# Mus musculus Mmrn2 Multimerin-2 [A6H6E2]

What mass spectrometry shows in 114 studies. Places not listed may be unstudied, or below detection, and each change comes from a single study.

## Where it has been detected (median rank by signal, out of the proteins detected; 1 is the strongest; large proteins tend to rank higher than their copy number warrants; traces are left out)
cardiac endothelial cells [no. 600 of 2100 (1 study)]
cerebral microvessels [no. 640 of 2300 (1 study)]
amniotic fluid [no. 310 of 530 (1 study)]
middle cerebral artery [no. 440 of 1100 (1 study)]
blood plasma [no. 770 of 2400 (1 study)]
small mesenteric artery [no. 660 of 1100 (1 study)]
glomerulus [no. 1600 of 6300 (3 studies, 950 to 3200)]
cerebrospinal fluid [no. 940 of 1900 (3 studies, 640 to 1200)]
diaphragm [no. 1700 of 6100 (1 study)]
liver sinusoidal endothelial cells [no. 1700 of 6500 (1 study)]
cardiomyocytes [no. 1600 of 5500 (1 study)]
liver endothelial cells [no. 1400 of 4100 (1 study)]
mammary xenograft tumor (Homo sapiens with Mus musculus) [no. 2200 of 8100 (1 study)]
bEnd.3 cells [no. 1800 of 5300 (2 studies)]
ovary [no. 2300 of 6900 (2 studies, 1700 to 2800)]
right atrium [no. 2100 of 5500 (2 studies, 2000 to 2200)]
lung [no. 2300 of 6300 (14 studies, middle half 1800 to 3400)]
heart left ventricle [no. 2100 of 5000 (3 studies, 2000 to 2800)]
left atrium [no. 2200 of 5300 (2 studies, 2100 to 2300)]
heart [no. 2100 of 4400 (21 studies, middle half 1900 to 2400)]
aorta [no. 2100 of 4200 (2 studies, 1900 to 2200)]
gonadal adipose tissue [no. 2600 of 6400 (1 study)]
right ventricle [no. 2300 of 4900 (3 studies, 2100 to 3100)]
left ventricle [no. 2400 of 4900 (4 studies, 1900 to 3100)]
brown adipose tissue [no. 2400 of 4700 (5 studies, 1400 to 3400)]
kidney [no. 2900 of 5800 (18 studies, middle half 2400 to 3600)]
epididymal white adipose tissue [no. 3100 of 6200 (3 studies, 1800 to 4100)]
subcutaneous adipose tissue [no. 3900 of 8700 (1 study)]
soleus muscle [no. 2900 of 4800 (3 studies, 2300 to 3400)]
skeletal muscle [no. 2600 of 3700 (6 studies, 1700 to 3800)]
thoracic aorta [no. 3700 of 7900 (1 study)]
glomerular endothelial cells [no. 2700 of 4000 (1 study)]
visceral adipose tissue [no. 4000 of 8700 (1 study)]
subcutaneous white adipose tissue [no. 3700 of 7100 (2 studies, 2400 to 5000)]
neuroblastoma tumor [no. 4100 of 8200 (2 studies)]
embryo head [no. 4100 of 7400 (1 study)]
liver [no. 3900 of 6800 (6 studies, 2700 to 5800)]
spleen [no. 4100 of 7300 (2 studies, 4000 to 4300)]
kidney glomerulus [no. 4600 of 8800 (1 study)]
large intestine [no. 4300 of 7300 (1 study)]
stomach [no. 4500 of 7700 (2 studies, 3800 to 5200)]
brain [no. 4900 of 9000 (2 studies, 4900 to 5000)]
embryonic stem cells [no. 4500 of 7200 (3 studies, 3000 to 4800)]
sciatic nerve [no. 4800 of 7100 (2 studies, 4700 to 4900)]
dorsal root ganglion [no. 5400 of 8800 (2 studies, 5300 to 5500)]
glomeruli [no. 6000 of 9700 (1 study)]

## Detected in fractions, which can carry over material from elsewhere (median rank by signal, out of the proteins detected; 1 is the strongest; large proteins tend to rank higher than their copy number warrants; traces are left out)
liver, extracellular matrix [no. 760 of 2800 (1 study)]
kidney, nuclear extract [no. 1600 of 7200 (1 study)]
gonadal white adipocytes, culture medium [no. 1900 of 6900 (1 study)]
lung, nuclear extract [no. 2000 of 7400 (1 study)]

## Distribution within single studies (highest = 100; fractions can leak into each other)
kidney 100, liver 26, brain 15
kidney 100, brain 43, liver 43
lung 100, kidney 96, heart 82, subcutaneous white adipose tissue 58, down to brain 22

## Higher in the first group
smooth muscle Srf knockout vs Cre-negative control [whole aorta of Srf-floxed mice treated with tamoxifen]: 1.7x (n=6)
Compound 27 Elovl1 inhibitor (5 days) vs vehicle [cytoplasmic fraction of bone marrow cells from INR leukemic mice co-cultured with bone marrow endothelial cells]: 2.5x (n=3)
Compound 27 Elovl1 inhibitor (7 days) vs vehicle [membrane fraction of bone marrow cells from INR leukemic mice co-cultured with bone marrow endothelial cells]: 2.1x (n=3)
high-fat diet vs normal chow diet [interscapular brown adipose tissue of mice]: 1.6x (n=4)
Lsd1 knockout vs wild type [mouse CCE embryonic stem cells]: 1.9x (n=4)
cardiac-specific Cox10 knockout vs wild type [heart of young mice]: 1.4x (n=5)
high-fat diet-induced obesity vs chow-fed control [inguinal white adipose tissue of adult male C57BL/6J mice]: 1.8x (n=5)
CDAHFD vs regular chow [liver of mice]: 1.5x (n=6)
CCl4 vs olive oil control [liver of male C57BL/6 mice]: 1.5x (n=3)
hepatocyte Tsc1 knockout with RagA GTP vs wild type [livers of adult female mice after 24 h fasting]: 1.6x (n=4)
tirapazamine-resistant subline (kept in 5 µM tirapazamine) vs parental line [mouse MH22a hepatoma cells]: 1.5x (n=3)
chronic hypoxia vs standard chow diet (normoxia) [right ventricle of adult mice]: 1.6x (n=4)
proximal tubule megalin deletion vs Cre-negative control, before cardiac arrest and CPR [24 h urine collections from adult LRP2(fl/fl);apoE-Cre mice]: quantified only in Megalin-deficient before (n=2)

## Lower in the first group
day 15 vs day 13 [amniotic fluid of mouse fetuses]: 2.7x (n=3)
XO vs XX wild type [female 1.8 XX mouse embryonic stem cells]: 3.4x (n=6)
Klhl13 and Dusp9 heterozygous deletion vs XX wild type [female 1.8 XX mouse embryonic stem cells]: 1.8x (n=6)
wild-type LSD1 rescue vs Lsd1 knockout [mouse CCE embryonic stem cells]: 2x (n=4)
catalytic-mutant LSD1 (A540E/K662A) rescue vs Lsd1 knockout [mouse CCE embryonic stem cells]: 1.8x (n=4)
wild-type Citrobacter rodentium infection vs uninfected [intestinal epithelial cells isolated from the colon of mice]: 1.5x (n=2)
NPLC0393 vs no NPLC0393, both with CCl4 [liver of male C57BL/6 mice]: 1.3x (n=3)
24 h 2D culture of primary hepatocytes vs whole liver [primary hepatocytes isolated from liver of adult male C57BL/6NTac mice and 2D-cultured vs liver of adult male C57BL/6NTac mice]: quantified only in Liver (n=8)
smooth muscle-specific LRP1 knockout vs wild type [superior mesenteric artery of 14-week-old mice]: 4x (n=4)

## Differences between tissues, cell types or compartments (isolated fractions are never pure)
brain capillary fraction vs whole brain lysate [Mus musculus]: 3.4x higher (n=4)
kidney vs brain [Mus musculus]: 6.7x higher (n=2)
kidney vs brain [Mus musculus]: 2.3x higher (n=2)
kidney vs liver, ZT4 [Mus musculus nuclear extract]: 10x higher (n=3)
kidney vs liver, ZT7 [Mus musculus nuclear extract]: 6.2x higher (n=3)
kidney vs liver, ZT10 [Mus musculus nuclear extract]: 4.1x higher (n=3)
lung vs liver, ZT7 [Mus musculus nuclear extract]: 5.5x higher (n=3)
lung vs liver, ZT10 [Mus musculus nuclear extract]: 14x higher (n=3)